**Proteome of human SNU-387 hepatocellular carcinoma cells carrying an empty lentiviral vector [1-267 of 4823]**

SNU-387 is a poorly differentiated human hepatocellular carcinoma cell line. These cells were transduced with lentiviral particles made from the empty pLKO.1 backbone and selected with puromycin. They serve as the control for cells stably overexpressing the microRNA miR-423-5p, which has been linked to autophagy and sorafenib response in liver cancer.

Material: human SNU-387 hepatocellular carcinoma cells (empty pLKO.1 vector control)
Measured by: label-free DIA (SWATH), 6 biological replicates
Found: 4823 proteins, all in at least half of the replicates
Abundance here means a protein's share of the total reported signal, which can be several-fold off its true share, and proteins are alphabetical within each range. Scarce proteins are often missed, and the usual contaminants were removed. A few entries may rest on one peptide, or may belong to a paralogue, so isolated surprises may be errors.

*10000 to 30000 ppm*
Actin, cytoplasmic 1 (ACTB/ACTG1) [P60709]; Glyceraldehyde-3-phosphate dehydrogenase (GAPDH) [P04406].

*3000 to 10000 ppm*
Fructose-bisphosphate aldolase A (ALDOA) [P04075]; Annexin A2 (ANXA2) [P07355]; Coatomer subunit alpha (COPA) [P53621]; Desmoglein-2 (DSG2) [Q14126]; Elongation factor 1-alpha 1 (EEF1A1/EEF1A1P5) [P68104]; Elongation factor 1-alpha 2 (EEF1A2) [Q05639]; Alpha-enolase (ENO1) [P06733]; Histone H2A type 1-B/E (H2AC4/H2AC11/H2AC7/…) [P04908]; Histone H2AX (H2AX/H2AC21) [P16104]; Histone H2B type 1-J (H2BC11/H2BC17/H2BC3/…) [P06899].
Heat shock protein HSP 90-alpha (HSP90AA1/HSP90AB1) [P07900]; Heat shock cognate 71 kDa protein (HSPA8/HSPA1L/HSPA2) [P11142]; Heat shock protein beta-1 (HSPB1) [P04792]; Mitogen-activated protein kinase 3 (MAPK3) [P27361]; Profilin-1 (PFN1) [P07737]; Pyruvate kinase PKM (PKM) [P14618]; Peptidyl-prolyl cis-trans isomerase A (PPIA) [P62937]; Proteasome subunit beta type-4 (PSMB4) [P28070]; Ubiquitin-ribosomal protein eS31 fusion protein (RPS27A) [P62979]; Triosephosphate isomerase (TPI1) [P60174].
Tubulin alpha-1C chain (TUBA1C) [Q9BQE3]; Tubulin alpha-4A chain (TUBA4A/TUBA1C) [P68366]; Tubulin beta chain (TUBB/TUBB3/TUBB2A/…) [P07437]; Tubulin beta-4A chain (TUBB4A/TUBB/TUBB4B/…) [P04350]; Ubiquitin-conjugating enzyme E2 C (UBE2C) [O00762].

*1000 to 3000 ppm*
Cytoplasmic aconitate hydratase (ACO1) [P21399]; Alpha-actinin-1 (ACTN1) [P12814]; Alpha-actinin-4 (ACTN4/ACTN1) [O43707]; S-adenosylhomocysteine hydrolase-like protein 1 (AHCYL1) [O43865]; Neuroblast differentiation-associated protein AHNAK (AHNAK) [Q09666]; Alpha-1,3/1,6-mannosyltransferase ALG2 (ALG2) [Q9H553]; Annexin A1 (ANXA1) [P04083]; Annexin A5 (ANXA5) [P08758]; Coatomer subunit delta (ARCN1) [P48444]; Rho GDP-dissociation inhibitor 1 (ARHGDIA) [P52565]; Calreticulin (CALR) [P27797]; Adenylyl cyclase-associated protein 1 (CAP1) [Q01518]; Cofilin-1 (CFL1/CFL2) [P23528]; Cytoskeleton-associated protein 4 (CKAP4) [Q07065]; Chloride intracellular channel protein 1 (CLIC1) [O00299]; Dynactin subunit 2 (DCTN2) [Q13561]; Elongation factor 2 (EEF2) [P13639]; Eukaryotic translation initiation factor 2 subunit 1 (EIF2S1) [P05198]; Eukaryotic initiation factor 4A-I (EIF4A1/EIF4A2) [P60842]; Beta-enolase (ENO3) [P13929]; Ezrin (EZR/MSN/RDX) [P15311].
Fatty acid synthase (FASN) [P49327]; Filamin A-interacting protein 1-like (FILIP1L) [Q4L180]; Peptidyl-prolyl cis-trans isomerase FKBP1A (FKBP1A) [P62942]; Filamin-A (FLNA) [P21333]; Filamin-C (FLNC) [Q14315]; Glucose-6-phosphate 1-dehydrogenase (G6PD) [P11413]; Neutral alpha-glucosidase AB (GANAB) [Q14697]; Glycerol-3-phosphate dehydrogenase, mitochondrial (GPD2) [P43304]; Glucose-6-phosphate isomerase (GPI) [P06744]; Histone H1.4 (H1-4/H1-2) [P10412]; Histone H2B type 1-C/E/F/G/I (H2BC4) [P62807]; Histone H4 (H4C1) [P62805]; Hyaluronan and proteoglycan link protein 1 (HAPLN1) [P10915]; Heterogeneous nuclear ribonucleoprotein A1 (HNRNPA1) [P09651]; Heterogeneous nuclear ribonucleoproteins A2/B1 (HNRNPA2B1) [P22626]; Heterogeneous nuclear ribonucleoprotein K (HNRNPK) [P61978]; Heat shock protein HSP 90-beta (HSP90AB1) [P08238]; Endoplasmin (HSP90B1) [P14625]; Heat shock 70 kDa protein 1A (HSPA1A/HSPA1B/HSPA6) [P0DMV8]; Heat shock 70 kDa protein 1-like (HSPA1L) [P34931]; Endoplasmic reticulum chaperone BiP (HSPA5/HSPA8/HSPA1L/…) [P11021].
60 kDa heat shock protein, mitochondrial (HSPD1) [P10809]; 10 kDa heat shock protein, mitochondrial (HSPE1) [P61604]; Importin subunit beta-1 (KPNB1) [Q14974]; Keratin, type I cytoskeletal 18 (KRT18) [P05783]; Keratin, type II cytoskeletal 8 (KRT8) [P05787]; La-related protein 1 (LARP1) [Q6PKG0]; L-lactate dehydrogenase A chain (LDHA) [P00338]; Galectin-1 (LGALS1) [P09382]; Galectin-3-binding protein (LGALS3BP) [Q08380]; Prelamin-A/C (LMNA) [P02545]; Lumican (LUM) [P51884]; Myosin-9 (MYH9) [P35579]; Myosin regulatory light chain 12B (MYL12B/MYL12A) [O14950]; Myosin regulatory light polypeptide 9 (MYL9) [P24844]; Nucleoside diphosphate kinase A (NME1/NME2) [P15531]; Nucleophosmin (NPM1) [P06748]; Nuclear pore glycoprotein p62 (NUP62) [P37198]; Nuclear pore complex protein Nup93 (NUP93) [Q8N1F7]; Protein disulfide-isomerase (P4HB) [P07237]; Protein disulfide-isomerase A6 (PDIA6) [Q15084]; PDZ and LIM domain protein 7 (PDLIM7) [Q9NR12].
Phosphoglycerate mutase 1 (PGAM1) [P18669]; Phosphoglycerate kinase 1 (PGK1) [P00558]; PHD finger protein 10 (PHF10) [Q8WUB8]; Peptidyl-prolyl cis-trans isomerase B (PPIB) [P23284]; Peroxiredoxin-1 (PRDX1) [Q06830]; Peroxiredoxin-2 (PRDX2/PRDX1) [P32119]; 26S proteasome non-ATPase regulatory subunit 11 (PSMD11) [O00231]; Ras-related protein Rab-13 (RAB13/RAB15/RAB8A/…) [P51153]; Ras-related protein Rab-15 (RAB15) [P59190]; Ras-related protein Rab-1A (RAB1A/RAB1B) [P62820]; RNA-binding protein 12 (RBM12) [Q9NTZ6]; Aminopeptidase B (RNPEP) [Q9H4A4]; Large ribosomal subunit protein uL11 (RPL12) [P30050]; Small ribosomal subunit protein eS6 (RPS6) [P62753]; Ribosomal protein S6 kinase alpha-3 (RPS6KA3/RPS6KA1) [P51812]; Small ribosomal subunit protein uS2 (RPSA) [P08865]; Serpin H1 (SERPINH1) [P50454]; ADP/ATP translocase 2 (SLC25A5/SLC25A4/SLC25A6) [P05141]; Serine/arginine repetitive matrix protein 2 (SRRM2) [Q9UQ35]; Signal transducer and activator of transcription 1-alpha/beta (STAT1) [P42224]; Transgelin-2 (TAGLN2) [P37802].
Tight junction protein 1 (TJP1) [Q07157]; Transketolase (TKT) [P29401]; Talin-1 (TLN1) [Q9Y490]; Lamina-associated polypeptide 2, isoform alpha (TMPO) [P42166]; Tubulin alpha chain-like 3 (TUBAL3/TUBA4A/TUBA1C) [A6NHL2]; Tubulin beta-4B chain (TUBB4B/TUBB2A/TUBB2B) [P68371]; Thioredoxin (TXN) [P10599]; Thymidine phosphorylase (TYMP) [P19971]; Vimentin (VIM) [P08670]; 14-3-3 protein theta (YWHAQ/YWHAB/SFN/…) [P27348]; 14-3-3 protein zeta/delta (YWHAZ) [P63104]; Zinc finger CCCH domain-containing protein 11A (ZC3H11A) [O75152].

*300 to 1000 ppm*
Actin-related protein 2 (ACTR2) [P61160]; Aldo-keto reductase family 1 member B1 (AKR1B1) [P15121]; Aldehyde dehydrogenase 1A1 (ALDH1A1) [P00352]; Fructose-bisphosphate aldolase C (ALDOC) [P09972]; Rabankyrin-5 (ANKFY1) [Q9P2R3]; Annexin A11 (ANXA11) [P50995]; AP-2 complex subunit alpha-1 (AP2A1) [O95782]; DCC-interacting protein 13-beta (APPL2) [Q8NEU8]; ADP-ribosylation factor 4 (ARF4/ARF5) [P18085]; ATPase family AAA domain-containing protein 3B (ATAD3B/ATAD3A) [Q5T9A4]; Atlastin-3 (ATL3) [Q6DD88]; Endoplasmic reticulum transmembrane helix translocase (ATP13A1) [Q9HD20]; ATP synthase F(1) complex subunit alpha, mitochondrial (ATP5F1A) [P25705]; ATP synthase F(1) complex subunit beta, mitochondrial (ATP5F1B) [P06576]; Large proline-rich protein BAG6 (BAG6) [P46379]; UPF0598 protein C8orf82 (C8orf82) [Q6P1X6].
Multifunctional protein CAD (CAD) [P27708]; Soluble calcium-activated nucleotidase 1 (CANT1) [Q8WVQ1]; Calnexin (CANX) [P27824]; F-actin-capping protein subunit alpha-2 (CAPZA2/CAPZA1) [P47755]; F-actin-capping protein subunit beta (CAPZB) [P47756]; Calpastatin (CAST) [P20810]; Caveolae-associated protein 2 (CAVIN2) [O95810]; Carbonyl reductase [NADPH] 1 (CBR1) [P16152]; CD2-associated protein (CD2AP) [Q9Y5K6]; CD44 antigen (CD44) [P16070]; Cyclin-dependent kinase 1 (CDK1) [P06493]; Clathrin heavy chain 1 (CLTC) [Q00610]; Calponin-3 (CNN3) [Q15417]; Cysteine and glycine-rich protein 1 (CSRP1) [P21291]; Cathepsin D (CTSD) [P07339]; Src substrate cortactin (CTTN) [Q14247].
DNA damage-binding protein 1 (DDB1) [Q16531]; Destrin (DSTN) [P60981]; Cytoplasmic dynein 1 heavy chain 1 (DYNC1H1) [Q14204]; Cytoplasmic dynein 1 light intermediate chain 1 (DYNC1LI1) [Q9Y6G9]; Enoyl-CoA hydratase domain-containing protein 3, mitochondrial (ECHDC3) [Q96DC8]; Elongation factor 1-beta (EEF1B2) [P24534]; Epidermal growth factor receptor (EGFR) [P00533]; Eukaryotic translation initiation factor 3 subunit C (EIF3C) [Q99613]; Eukaryotic translation initiation factor 4 gamma 1 (EIF4G1) [Q04637]; Eukaryotic translation initiation factor 5A-1 (EIF5A) [P63241]; Extended synaptotagmin-1 (ESYT1) [Q9BSJ8]; Filamin-B (FLNB) [O75369]; Fibronectin (FN1) [P02751]; Guanine nucleotide-binding protein subunit alpha-11 (GNA11) [P29992]; General transcription factor II-I (GTF2I) [P78347]; Histone H1.5 (H1-5) [P16401].
Histone H3-7 (H3-7) [Q5TEC6]; Vigilin (HDLBP) [Q00341]; HLA class I histocompatibility antigen, A alpha chain (HLA-A) [P04439]; HLA class I histocompatibility antigen, C alpha chain (HLA-C) [P10321]; Heterogeneous nuclear ribonucleoprotein A3 (HNRNPA3) [P51991]; Heterogeneous nuclear ribonucleoproteins C1/C2 (HNRNPC) [P07910]; Heterogeneous nuclear ribonucleoprotein D0 (HNRNPD) [Q14103]; Heterogeneous nuclear ribonucleoprotein H (HNRNPH1/HNRNPF) [P31943]; Heterogeneous nuclear ribonucleoprotein M (HNRNPM) [P52272]; Heterogeneous nuclear ribonucleoprotein U (HNRNPU) [Q00839]; Putative heat shock protein HSP 90-beta 2 (HSP90AB2P) [Q58FF8]; Stress-70 protein, mitochondrial (HSPA9) [P38646]; Heat shock protein 105 kDa (HSPH1) [Q92598]; Importin-7 (IPO7) [O95373]; Kin of IRRE-like protein 1 (KIRREL1) [Q96J84]; LIM and SH3 domain protein 1 (LASP1) [Q14847].
L-lactate dehydrogenase B chain (LDHB) [P07195]; Vesicular integral-membrane protein VIP36 (LMAN2) [Q12907]; Lamin-B2 (LMNB2) [Q03252]; Lipoma-preferred partner (LPP) [Q93052]; Protein LSM12 (LSM12) [Q3MHD2]; Microtubule-associated protein 1B (MAP1B) [P46821]; S-adenosylmethionine synthase isoform type-2 (MAT2A) [P31153]; DNA replication licensing factor MCM5 (MCM5) [P33992]; Malate dehydrogenase, mitochondrial (MDH2) [P40926]; Moesin (MSN) [P26038]; C-1-tetrahydrofolate synthase, cytoplasmic (MTHFD1) [P11586]; Myosin light polypeptide 6 (MYL6) [P60660]; Myosin light chain 6B (MYL6B/MYL6) [P14649]; Nucleosome assembly protein 1-like 1 (NAP1L1) [P55209]; Nck-associated protein 1 (NCKAP1) [Q9Y2A7]; Nucleolin (NCL) [P19338].
NADH dehydrogenase [ubiquinone] flavoprotein 1, mitochondrial (NDUFV1) [P49821]; Nucleoside diphosphate kinase B (NME2) [P22392]; Nuclear pore complex protein Nup205 (NUP205) [Q92621]; Optineurin (OPTN) [Q96CV9]; Parkinson disease protein 7 (PARK7) [Q99497]; Poly(rC)-binding protein 1 (PCBP1) [Q15365]; Poly(rC)-binding protein 2 (PCBP2) [Q15366]; Proliferating cell nuclear antigen (PCNA) [P12004]; Protein disulfide-isomerase A3 (PDIA3) [P30101]; PDZ and LIM domain protein 1 (PDLIM1) [O00151]; Peroxisomal membrane protein 11B (PEX11B) [O96011]; D-3-phosphoglycerate dehydrogenase (PHGDH) [O43175]; PIH1 domain-containing protein 1 (PIH1D1) [Q9NWS0]; Plectin (PLEC) [Q15149]; Plasminogen receptor (KT) (PLGRKT) [Q9HBL7]; Polyribonucleotide nucleotidyltransferase 1, mitochondrial (PNPT1) [Q8TCS8].
DNA polymerase delta subunit 2 (POLD2) [P49005]; Proline-rich protein PRCC (PRCC) [Q92733]; Peroxiredoxin-6 (PRDX6) [P30041]; cAMP-dependent protein kinase type I-alpha regulatory subunit (PRKAR1A) [P10644]; U4/U6 small nuclear ribonucleoprotein Prp3 (PRPF3) [O43395]; Proteasome subunit alpha type-3 (PSMA3) [P25788]; Ras-related protein Rab-1B (RAB1B) [Q9H0U4]; Ras-related protein Rab-23 (RAB23) [Q9ULC3]; Small ribosomal subunit protein RACK1 (RACK1) [P63244]; GTP-binding nuclear protein Ran (RAN) [P62826]; Reticulocalbin-1 (RCN1) [Q15293]; Replication protein A 70 kDa DNA-binding subunit (RPA1) [P27694]; Large ribosomal subunit protein eL18 (RPL18) [Q07020]; Large ribosomal subunit protein uL10 (RPLP0) [P05388]; Dolichyl-diphosphooligosaccharide--protein glycosyltransferase subunit 1 (RPN1) [P04843]; Small ribosomal subunit protein eS19 (RPS19) [P39019].
Small ribosomal subunit protein eS28 (RPS28) [P62857]; Small ribosomal subunit protein eS1 (RPS3A) [P61247]; Small ribosomal subunit protein eS7 (RPS7) [P62081]; Reticulon-4 (RTN4) [Q9NQC3]; RuvB-like 2 (RUVBL2) [Q9Y230]; Lysosome membrane protein 2 (SCARB2) [Q14108]; Plasminogen activator inhibitor 1 (SERPINE1) [P05121]; Splicing factor 3B subunit 3 (SF3B3) [Q15393]; SH3 domain-binding glutamic acid-rich-like protein 3 (SH3BGRL3) [Q9H299]; Serine hydroxymethyltransferase, cytosolic (SHMT1/SHMT2) [P34896]; SRA stem-loop-interacting RNA-binding protein, mitochondrial (SLIRP) [Q9GZT3]; Structural maintenance of chromosomes protein 2 (SMC2) [O95347]; Protein SON (SON) [P18583]; Sulfide:quinone oxidoreductase, mitochondrial (SQOR) [Q9Y6N5]; Syntaxin-binding protein 3 (STXBP3) [O00186]; T-complex protein 1 subunit alpha (TCP1) [P17987].
Transforming growth factor-beta-induced protein ig-h3 (TGFBI) [Q15582]; Tenascin (TNC) [P24821]; Tropomyosin alpha-3 chain (TPM3/TPM1/TPM4) [P06753]; Tripeptidyl-peptidase 2 (TPP2) [P29144]; Tubulin alpha-1A chain (TUBA1A) [Q71U36]; Tubulin beta-2A chain (TUBB2A/TUBB6/TUBB2B) [Q13885]; Thioredoxin reductase 1, cytoplasmic (TXNRD1) [Q16881]; Ubiquitin-like modifier-activating enzyme 1 (UBA1) [P22314]; Ubiquitin-conjugating enzyme E2 K (UBE2K) [P61086]; Uridine 5'-monophosphate synthase (UMPS) [P11172]; Regulator of nonsense transcripts 1 (UPF1) [Q92900]; Transitional endoplasmic reticulum ATPase (VCP) [P55072]; Tyrosine--tRNA ligase, cytoplasmic (YARS1) [P54577]; 14-3-3 protein beta/alpha (YWHAB) [P31946]; 14-3-3 protein gamma (YWHAG) [P61981]; BUB3-interacting and GLEBS motif-containing protein ZNF207 (ZNF207) [O43670].

The most abundant proteins are typical of cultured cells: actins, tubulins, histones, translation elongation factor 1-alpha, glycolytic enzymes such as GAPDH, enolase, pyruvate kinase and aldolase, and HSP70/HSP90 chaperones. Desmoglein-2 also ranks high, showing desmosomal adhesion components in these epithelial-derived tumour cells.